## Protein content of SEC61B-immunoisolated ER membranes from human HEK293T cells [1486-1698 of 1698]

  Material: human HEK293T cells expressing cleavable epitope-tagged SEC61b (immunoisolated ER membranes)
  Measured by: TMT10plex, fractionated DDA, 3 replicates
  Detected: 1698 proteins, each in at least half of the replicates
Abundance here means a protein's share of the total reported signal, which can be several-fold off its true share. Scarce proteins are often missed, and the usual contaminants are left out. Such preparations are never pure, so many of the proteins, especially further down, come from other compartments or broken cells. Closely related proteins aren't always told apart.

rank	gene	accession	abundance (ppm)	found in	usual location
1486	UBE2E2	Q96LR5	8.9	3/3	
1487	COQ5	Q5HYK3	8.8	3/3	mitochondrion
1488	UBTD2	Q8WUN7	8.8	3/3	cytoplasm
1489	IQCB1	Q15051	8.8	3/3	cytoplasm and cytoskeleton
1490	NDUFAF7	Q7L592	8.8	3/3	mitochondrion
1491	MAPKAPK5	Q8IW41	8.7	3/3	cytoplasm and nucleus
1492	LRP12	Q9Y561	8.7	3/3	membrane and coated pit
1493	IBA57	Q5T440	8.6	3/3	mitochondrion
1494	DDR2	Q16832	8.5	3/3	cell membrane
1495	PROS1	P07225	8.5	3/3	secreted
1496	TNFAIP1	Q13829	8.4	3/3	cytoplasm and nucleus
1497	FNDC3B	Q53EP0	8.4	3/3	membrane
1498	GPC4	O75487	8.4	3/3	cell membrane and secreted
1499	JARID2	Q92833	8.3	3/3	nucleus
1500	DYNC2I1	Q8WVS4	8.3	3/3	cell projection and cilium
1501	SPNS1	Q9H2V7	8.2	3/3	lysosome and mitochondrion
1502	PSD3	Q9NYI0	8.2	3/3	cell membrane and cell projection
1503	PI4KB	Q9UBF8	8.2	3/3	endomembrane system and mitochondrion
1504	RALGAPB	Q86X10	8.1	3/3	
1505	ENOPH1	Q9UHY7	8.1	3/3	cytoplasm and nucleus
1506	CD63	P08962	7.9	3/3	cell membrane and lysosome
1507	TRIM4	Q9C037	7.8	3/3	cytoplasm
1508	ZDHHC13	Q8IUH4	7.8	3/3	Golgi and cytoplasmic vesicle membrane
1509	LDLR	P01130	7.8	3/3	cell membrane and membrane
1510	TUBE1	Q9UJT0	7.8	3/3	cytoplasm and cytoskeleton
1511	MFHAS1	Q9Y4C4	7.8	3/3	cytoplasm
1512	WDR41	Q9HAD4	7.7	3/3	cytoplasm
1513	SOS1	Q07889	7.7	3/3	
1514	UBR1	Q8IWV7	7.7	3/3	cytoplasm and cytosol
1515	CCNB2	O95067	7.7	3/3	
1516	SLC47A1	Q96FL8	7.6	3/3	cell membrane and apical cell membrane
1517	TMEM74B	Q9NUR3	7.6	3/3	membrane
1518	AZI2	Q9H6S1	7.5	3/3	cytoplasm
1519	STAM2	O75886	7.4	3/3	cytoplasm and early endosome membrane
1520	EMILIN3	Q9NT22	7.3	3/3	secreted and extracellular space
1521	EMILIN2	Q9BXX0	7.3	3/3	secreted and extracellular space
1522	ST7	Q9NRC1	7.3	3/3	membrane
1523	MUTYH	Q9UIF7	7.3	3/3	nucleus and mitochondrion
1524	DENND5B	Q6ZUT9	7.3	3/3	membrane
1525	CCDC85B	Q15834	7.3	3/3	nucleus and cytoplasm
1526	RTEL1	Q9NZ71	7.3	3/3	nucleus
1527	KLHL12	Q53G59	7.2	3/3	cytoplasmic vesicle and copii-coated vesicle
1528	SENP7	Q9BQF6	7.2	3/3	cytoplasm
1529	PLCH1	Q4KWH8	7.2	3/3	cytoplasm and membrane
1530	DDHD1	Q8NEL9	7.1	3/3	cytoplasm
1531	KNSTRN	Q9Y448	7.1	3/3	nucleus and chromosome
1532	SLC9B2	Q86UD5	7.1	3/3	cell membrane and mitochondrion
1533	E2F4	Q16254	7	3/3	nucleus
1534	ZNF574	Q6ZN55	6.9	3/3	nucleus
1535	TMEM65	Q6PI78	6.9	3/3	cell membrane and mitochondrion
1536	PAN2	Q504Q3	6.9	3/3	cytoplasm and p-body
1537	MCUB	Q9NWR8	6.9	3/3	mitochondrion
1538	MEGF10	Q96KG7	6.9	3/3	cell membrane and cell projection
1539	THOC7	Q6I9Y2	6.9	3/3	cytoplasm and nucleus
1540	ABCB1	P08183	6.9	3/3	cell membrane and apical cell membrane
1541	GTF2H2	Q13888	6.7	3/3	nucleus
1542	KIAA0930	Q6ICG6	6.7	3/3	
1543	COQ7	Q99807	6.7	3/3	mitochondrion and nucleus
1544	PRKD1	Q15139	6.7	3/3	cytoplasm and cell membrane
1545	ZYG11B	Q9C0D3	6.7	3/3	cytoplasm
1546	MICAL1	Q8TDZ2	6.6	3/3	cytoplasm and cytoskeleton
1547	NEMP2	A6NFY4	6.6	3/3	nucleus
1548	FURIN	P09958	6.5	3/3	Golgi and cell membrane
1549	CHPF	Q8IZ52	6.5	3/3	Golgi and cytoplasm
1550	EXTL3	O43909	6.5	3/3	endoplasmic reticulum and Golgi
1551	TGFBR3	Q03167	6.5	3/3	cell membrane and secreted
1552	ZFP64	Q9NTW7	6.5	3/3	nucleus
1553	PFDN6	O15212	6.4	3/3	
1554	SECISBP2L	Q93073	6.4	3/3	
1555	OSBPL6	Q9BZF3	6.4	3/3	cytoplasm and cytosol
1556	GPRIN3	Q6ZVF9	6.4	3/3	
1557	FBLN1	P23142	6.4	3/3	secreted and extracellular space
1558	CACNA2D1	P54289	6.3	3/3	membrane and cell membrane
1559	E4F1	Q66K89	6.3	3/3	nucleus and nucleoplasm
1560	NRCAM	Q92823	6.3	3/3	cell membrane and cell projection
1561	CLK3	P49761	6.3	3/3	nucleus and cytoplasm
1562	VPS41	P49754	6.3	3/3	endosome membrane and late endosome membrane
1563	ARHGAP26	Q9UNA1	6.2	3/3	endosome membrane and cytoplasm
1564	MED16	Q9Y2X0	6.2	3/3	nucleus
1565	PSEN1	P49768	6.2	3/3	endoplasmic reticulum and Golgi
1566	MARVELD2	Q8N4S9	6.1	3/3	cell membrane and cell junction
1567	CIAO2B	Q9Y3D0	6.1	3/3	nucleus and cytoplasm
1568	HERPUD2	Q9BSE4	6	3/3	membrane
1569	B3GALT6	Q96L58	6	3/3	Golgi
1570	GANC	Q8TET4	6	3/3	
1571	GJA1	P17302	6	3/3	cell membrane and cell junction
1572	WDR76	Q9H967	6	3/3	
1573	NBEAL2	Q6ZNJ1	5.9	3/3	endoplasmic reticulum
1574	SOX12	O15370	5.9	3/3	nucleus
1575	TATDN1	Q6P1N9	5.9	3/3	nucleus
1576	KIRREL1	Q96J84	5.9	3/3	cell membrane
1577	ZNF670	Q9BS34	5.8	3/3	nucleus
1578	ACP6	Q9NPH0	5.8	3/3	mitochondrion
1579	ZDHHC20	Q5W0Z9	5.7	3/3	Golgi and cell membrane
1580	AGPAT1	Q99943	5.7	3/3	endoplasmic reticulum
1581	SPINDOC	Q9BUA3	5.7	3/3	nucleus and chromosome
1582	STIM2	Q9P246	5.7	3/3	endoplasmic reticulum
1583	DEPDC1B	Q8WUY9	5.7	3/3	
1584	RCC1L	Q96I51	5.7	3/3	mitochondrion
1585	GPR155	Q7Z3F1	5.6	3/3	lysosome
1586	GAB1	Q13480	5.6	3/3	
1587	RAP1GAP	P47736	5.6	3/3	Golgi
1588	RFX7	Q2KHR2	5.6	3/3	nucleus
1589	ORC1	Q13415	5.5	3/3	nucleus
1590	NECTIN2	Q92692	5.4	3/3	cell membrane
1591	PAPOLG	Q9BWT3	5.3	3/3	nucleus
1592	RSRC1	Q96IZ7	5.3	3/3	nucleus and cytoplasm
1593	DGKZ	Q13574	5.2	3/3	nucleus and cytoplasm
1594	OLFML2A	Q68BL7	5.2	3/3	secreted
1595	KLHL18	O94889	5.1	3/3	
1596	PARD6G	Q9BYG4	5	3/3	cytoplasm and cell membrane
1597	TRIM37	O94972	5	3/3	chromosome and cytoplasm
1598	FNIP1	Q8TF40	5	3/3	lysosome and cytoplasm
1599	RNF139	Q8WU17	5	3/3	endoplasmic reticulum
1600	ASAH1	Q13510	5	3/3	lysosome and secreted
1601	ACAD10	Q6JQN1	4.9	3/3	
1602	SIRT6	Q8N6T7	4.9	3/3	nucleus and chromosome
1603	KLHL20	Q9Y2M5	4.9	3/3	cytoplasm and perinuclear region
1604	TPST2	O60704	4.9	3/3	Golgi
1605	KIZ	Q2M2Z5	4.9	3/3	cytoplasm and cytoskeleton
1606	NEU3	Q9UQ49	4.9	3/3	cell membrane and membrane
1607	CTH	P32929	4.8	3/3	cytoplasm
1608	KDM3A	Q9Y4C1	4.8	3/3	cytoplasm and nucleus
1609	TMEM106C	Q9BVX2	4.8	3/3	endoplasmic reticulum and membrane
1610	TMEM63B	Q5T3F8	4.7	3/3	cell membrane and endoplasmic reticulum
1611	ANKRD13A	Q8IZ07	4.7	3/3	cell membrane and late endosome
1612	CCNY	Q8ND76	4.7	3/3	cell membrane and nucleus
1613	PSMC3IP	Q9P2W1	4.7	3/3	nucleus
1614	FOXK2	Q01167	4.7	3/3	nucleus and cytoplasm
1615	TANC1	Q9C0D5	4.6	3/3	postsynaptic density
1616	HTRA2	O43464	4.6	3/3	mitochondrion and endoplasmic reticulum
1617	PALB2	Q86YC2	4.5	3/3	nucleus
1618	GALNT10	Q86SR1	4.5	3/3	Golgi
1619	SLC2A3	P11169	4.4	3/3	cell membrane and perikaryon
1620	SVIP	Q8NHG7	4.4	3/3	membrane and smooth endoplasmic reticulum membrane
1621	SEMA7A	O75326	4.4	3/3	cell membrane
1622	ZNF3	P17036	4.3	3/3	nucleus
1623	POPDC1	Q8NE79	4.3	3/3	lateral cell membrane and cell junction
1624	PHF20L1	A8MW92	4.3	2/3	nucleus
1625	SMIM7	Q9BQ49	4.3	3/3	membrane
1626	RNF169	Q8NCN4	4.3	3/3	chromosome and nucleus
1627	SLC9A1	P19634	4.2	3/3	cell membrane and basolateral cell membrane
1628	SAMD1	Q6SPF0	4.1	3/3	nucleus and chromosome
1629	TTL	Q8NG68	4	3/3	
1630	FBN1	P35555	3.9	3/3	secreted and extracellular space
1631	AAK1	Q2M2I8	3.9	3/3	cell membrane and membrane
1632	CDH2	P19022	3.9	3/3	cell membrane and sarcolemma
1633	ARHGEF16	Q5VV41	3.7	3/3	cytoplasm
1634	GPRC5C	Q9NQ84	3.7	3/3	cell membrane and cytoplasmic vesicle membrane
1635	CARNMT1	Q8N4J0	3.7	3/3	cytoplasm and cytosol
1636	OSBPL3	Q9H4L5	3.5	3/3	endoplasmic reticulum and cytoplasm
1637	ULBP2	Q9BZM5	3.4	3/3	cell membrane and endoplasmic reticulum
1638	TESC	Q96BS2	3.4	3/3	nucleus and cytoplasm
1639	USP3	Q9Y6I4	3.4	3/3	nucleus and cytoplasm
1640	RICTOR	Q6R327	3.4	3/3	cell membrane and endoplasmic reticulum
1641	MGAT5	Q09328	3.3	3/3	Golgi and secreted
1642	CEP95	Q96GE4	3.3	3/3	cytoplasm and cytoskeleton
1643	CCZ1B	P86790	3.2	3/3	lysosome
1644	BCKDK	O14874	3.2	3/3	mitochondrion
1645	ICE2	Q659A1	3.1	3/3	nucleus
1646	ETAA1	Q9NY74	3.1	3/3	nucleus
1647	MLLT1	Q03111	3.1	3/3	nucleus
1648	RNF217	Q8TC41	3.1	3/3	membrane and cytoplasm
1649	ZNF551	Q7Z340	3	3/3	nucleus
1650	ISOC2	Q96AB3	3	3/3	cytoplasm and nucleus
1651	MTIF3	Q9H2K0	3	3/3	mitochondrion
1652	SLX4	Q8IY92	3	3/3	nucleus
1653	GALNT11	Q8NCW6	2.9	2/3	Golgi
1654	CCNL2	Q96S94	2.9	3/3	nucleus and nucleoplasm
1655	IP6K1	Q92551	2.8	3/3	cytoplasm and nucleus
1656	SBNO1	A3KN83	2.8	3/3	nucleus
1657	EAPP	Q56P03	2.8	3/3	cytoplasm and nucleus
1658	RIPK1	Q13546	2.8	3/3	cytoplasm and cell membrane
1659	MARF1	Q9Y4F3	2.8	3/3	peroxisome
1660	ZNF121	P58317	2.8	3/3	nucleus
1661	SMOC1	Q9H4F8	2.8	3/3	secreted and extracellular space
1662	PARD6B	Q9BYG5	2.7	3/3	cytoplasm and cell membrane
1663	CBARP	Q8N350	2.7	3/3	cytoplasmic vesicle and secretory vesicle
1664	CIAO1	O76071	2.6	3/3	cytoplasm
1665	TRPM4	Q8TD43	2.6	3/3	cell membrane and endoplasmic reticulum
1666	BIN1	O00499	2.6	3/3	nucleus and cytoplasm
1667	USP46	P62068	2.5	3/3	cytoplasm
1668	BTBD9	Q96Q07	2.5	3/3	
1669	ARHGAP39	Q9C0H5	2.5	3/3	nucleus
1670	NSMCE3	Q96MG7	2.5	3/3	cytoplasm and nucleus
1671	PLEKHA3	Q9HB20	2.5	3/3	Golgi
1672	SMARCD2	Q92925	2.4	3/3	nucleus
1673	CCSAP	Q6IQ19	2.4	3/3	cytoplasm and cytoskeleton
1674	NRP2	O60462	2.4	3/3	membrane and secreted
1675	ADGRL3	Q9HAR2	2.3	3/3	cell membrane and postsynaptic cell membrane
1676	MTMR6	Q9Y217	2.3	3/3	cytoplasm and endoplasmic reticulum
1677	SAV1	Q9H4B6	2.3	3/3	nucleus and cytoplasm
1678	CRCP	O75575	2.3	3/3	nucleus and cell membrane
1679	SMARCD3	Q6STE5	2.2	3/3	nucleus
1680	HSPB8	Q9UJY1	2.2	3/3	cytoplasm and nucleus
1681	HAUS4	Q9H6D7	2.1	3/3	cytoplasm and cytoskeleton
1682	ZNF865	P0CJ78	2.1	3/3	nucleus
1683	WASL	O00401	2.1	3/3	cytoplasm and cytoskeleton
1684	KSR1	Q8IVT5	2.1	3/3	cytoplasm and membrane
1685	MYNN	Q9NPC7	2.1	3/3	nucleus
1686	COG7	P83436	2	3/3	Golgi
1687	SPAG7	O75391	2	3/3	nucleus
1688	ZFTA	C9JLR9	2	3/3	
1689	DNMT3B	Q9UBC3	1.9	3/3	nucleus
1690	DTNBP1	Q96EV8	1.8	3/3	cytoplasm and cytoplasmic vesicle membrane
1691	RBP1	P09455	1.8	2/3	cytoplasm and lipid droplet
1692	SARM1	Q6SZW1	1.8	3/3	cytoplasm and cell projection
1693	NSD3	Q9BZ95	1.7	2/3	nucleus and chromosome
1694	CEP44	Q9C0F1	1.7	3/3	cytoplasm and cytoskeleton
1695	CDR2L	Q86X02	1.6	3/3	
1696	APOOL	Q6UXV4	1.5	3/3	mitochondrion
1697	ENPP1	P22413	1.4	3/3	cell membrane and basolateral cell membrane
1698	EME1	Q96AY2	1.4	2/3	nucleus and nucleolus